Title: Oryza sativa Os10g0443200 – Os10g0443200 protein

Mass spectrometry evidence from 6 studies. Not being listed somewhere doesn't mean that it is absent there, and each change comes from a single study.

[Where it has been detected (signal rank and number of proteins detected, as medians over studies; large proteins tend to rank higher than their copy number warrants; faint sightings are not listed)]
  seed [rank 2100 of 6000 (1 study)]
  shoot (Oryza sativa with Rhizoctonia solani) [rank 1900 of 4300 (1 study)]
  shoot [rank 2100 of 4300 (1 study)]
  leaf [rank 3100 of 7700 (4 studies, 2700 to 3800)]
  seedling [rank 2500 of 4200 (1 study)]